**Mapkapk3, MAP kinase-activated protein kinase 3 in Mus musculus [Q3UMW7]**

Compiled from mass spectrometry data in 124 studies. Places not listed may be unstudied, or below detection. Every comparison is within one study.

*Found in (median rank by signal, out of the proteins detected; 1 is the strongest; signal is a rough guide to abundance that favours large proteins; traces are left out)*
γδT17 cells | #550 of 6100 (1 study)
blood basophils | #700 of 3700 (1 study)
lung neutrophils | #870 of 4000 (2 studies, 710 to 1000)
bone marrow inflammatory monocytes | #1200 of 6700 (1 study)
mast cells | #1400 of 6600 (1 study)
bone marrow monocytes | #1100 of 4100 (1 study)
bone marrow neutrophils | #1100 of 4000 (3 studies, 950 to 1300)
hematopoietic progenitor cells | #1500 of 6600 (1 study)
AML cells | #1400 of 5600 (1 study)
leukemia stem cells | #1600 of 6100 (2 studies, 190 to 3000)
spinal cord macrophages | #2000 of 8400 (1 study)
blood progenitor cells | #2200 of 8300 (1 study)
Hoxb8-derived neutrophils | #1700 of 3900 (1 study)
Th2 cells | #2400 of 7200 (2 studies, 2000 to 2800)
induced regulatory T cells | #1800 of 3800 (1 study)
intestine | #1900 of 4500 (1 study)
Hoxb8-FL cells | #1600 of 2600 (1 study)
cytotoxic T cells | #2500 of 6600 (5 studies, 2100 to 4100)
bone marrow | #2100 of 4400 (4 studies, 1500 to 3800)
rectus femoris muscle | #1600 of 2700 (1 study)
blood myeloid cells | #2500 of 6000 (1 study)
Hoxb8 progenitor cells | #2200 of 4800 (1 study)
Th17 cells | #2600 of 6000 (1 study)
preosteoclasts | #2500 of 5600 (1 study)
lineage-negative bone marrow cells | #2100 of 4000 (1 study)
CD8+ T cells | #2800 of 6700 (9 studies, middle half 2200 to 3200)
T cells | #3000 of 7400 (1 study)
synovial fluid cells | #2000 of 3100 (1 study)
immortalized bone marrow-derived macrophages | #2700 of 5700 (2 studies, 2300 to 3200)
skeletal muscle | #2200 of 3500 (2 studies)
BMA3.1A7 cells | #2800 of 5500 (1 study)
forearm bone | #3100 of 6400 (1 study)
bone marrow-derived dendritic cells | #2200 of 3200 (1 study)
embryonic stem cells | #3100 of 6400 (6 studies, 2400 to 3900)
microglia | #3000 of 6000 (3 studies, 2500 to 6700)
pelvis | #3100 of 6100 (1 study)
paw skin | #3300 of 6900 (2 studies, 3200 to 3400)
BV-2 cells | #3400 of 7100 (2 studies, 2200 to 4600)
CD4+ T cells | #3200 of 6600 (6 studies, 2400 to 3400)
colon epithelial cells | #3400 of 7300 (2 studies, 3400 to 3500)
IMG microglial cells | #3600 of 8100 (1 study)
peritoneal mast cells | #2800 of 4700 (1 study)
femur | #3300 of 6200 (1 study)
diaphragm | #3300 of 6100 (1 study)
skin fibroblasts | #3100 of 5400 (1 study)
lymph node T cells | #3700 of 7000 (1 study)
quadriceps muscle | #3000 of 4700 (2 studies, 2600 to 3400)
bone marrow-derived macrophages | #3500 of 6200 (5 studies, 1600 to 4100)
activated splenocytes | #3300 of 5000 (1 study)
intestinal epithelial cells | #4000 of 7300 (1 study)
peritoneal exudate cells | #3200 of 4700 (1 study)
activated B cells | #4100 of 7800 (2 studies, 3900 to 4400)
heart left ventricle | #3300 of 5000 (1 study)
liver-recruited macrophages | #3200 of 4600 (1 study)
pluripotent stem cells | #4000 of 7000 (1 study)
testis | #4700 of 9500 (2 studies, 3700 to 5700)
cultured microglia | #4000 of 7000 (1 study)
B16-F10 cells | #4300 of 7400 (1 study)
colon epithelium (Mus musculus with Citrobacter rodentium) | #4000 of 6300 (1 study)
small cell lung cancer cells | #3800 of 5700 (1 study)
embryonic fibroblasts | #4200 of 6900 (3 studies, 3000 to 6000)
NIH-3T3 cells | #3900 of 5700 (1 study)
liver | #4400 of 7200 (3 studies, 3400 to 6900)
peritoneal macrophages | #4300 of 6800 (1 study)
lung | #4800 of 7700 (4 studies, 2300 to 6400)
spleen | #5000 of 8300 (3 studies, 2800 to 5300)
kidney | #5900 of 11000 (1 study)
stomach | #5100 of 7700 (1 study)
pancreas | #5300 of 7900 (1 study)

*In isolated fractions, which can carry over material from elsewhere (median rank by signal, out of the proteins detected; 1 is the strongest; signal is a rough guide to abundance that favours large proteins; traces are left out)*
bone marrow, cytoplasm | #890 of 7300 (1 study)
bone marrow, membranes | #2400 of 8500 (1 study)

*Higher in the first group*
activated vs naive, in primary B cells from mouse lymph nodes: 1.7× (n=3)
CD3/CD28 stimulation for 48 h vs not stimulated, Foxk1 knockout, in CD8+ T cells from wild-type mice: 1.7× (n=4)
72 h of epiblast-like cell induction vs untreated, in mouse embryonic stem cells (E14TG2a) differentiated towards epiblast-like cells: 1.7× (n=4)
day 4 neutrophils vs day 0 progenitors, control cells, in neutrophils differentiated from mouse Hoxb8 cells for 4 days vs mouse Hoxb8 cell-derived progenitors, before differentiation: 1.6× (n=3)
CCl4 vs olive oil control, in liver of male C57BL/6 mice: 1.4× (n=3)
Neisseria OMVs (50 µg/mL, 24 h) vs PBS, in mouse macrophages in culture: 1.7× (n=3)
monocytic MDSC vs TAM, in purified monocytic myeloid-derived suppressor cells differentiated ex vivo from bone marrow of C57BL/6 mice vs ex vivo differentiated bone marrow-derived myeloid cells of C57BL/6 mice cultured in B16F0-MCSF conditioned medium: quantified only in m-MDSC (n=3)
IFN-γ and LPS (24 h) vs untreated, in mouse RAW264.7 macrophage cell line: 2.7× (n=3, technical repeats)
cold (5 °C) vs thermoneutral (30 °C), 3 weeks, in subcutaneous white adipose tissue of male C57BL/6J mice: 1.5× (n=5)

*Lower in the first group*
Ybx1 shRNA knockdown vs non-targeting shRNA, in mouse Ba/F3 pro-B cells expressing JAK2 V617F: 1.7× (n=4)
wild-type C. rodentium-attached cells (6 dpi) vs uninfected, in EpCAM+ colonic epithelial cells sorted from distal colon of C57BL/6 mice: 1.8× (n=3)
CRM12 C. rodentium-attached cells (6 dpi) vs uninfected, in EpCAM+ colonic epithelial cells sorted from distal colon of C57BL/6 mice: 1.8× (n=3)
CYLD-deficient vs wild-type, day 3 of reprogramming, in mouse embryonic fibroblasts and early iPSC colonies during reprogramming with Yamanaka factors: 1.6× (n=3)
heterozygous Chchd10 mutant knock-in vs wild type, in heart tissue of mice: 1.6× (n=4)
LPS (24 h) vs untreated, in wild type cells, in immortalized adult-derived mouse microglial (IMG) cells: 1.7× (n=3)
LPS (24 h) vs untreated, in Kdm5b knockout cells, in immortalized adult-derived mouse microglial (IMG) cells: 1.7× (n=3)
450 mOsm/l medium vs 350 mOsm/l control, both at 37 °C, in quiescent primary lung fibroblasts from mice, grown to confluence in culture: 1.5× (n=2)

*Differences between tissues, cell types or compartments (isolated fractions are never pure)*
kidney vs liver, ZT4, in Mus musculus nuclear extract: 1.7× higher (n=3)
kidney vs liver, ZT10, in Mus musculus nuclear extract: 2.2× higher (n=3)
lung vs liver, ZT7, in Mus musculus nuclear extract: 3× higher (n=3)
lung vs liver, ZT10, in Mus musculus nuclear extract: 2.6× higher (n=3)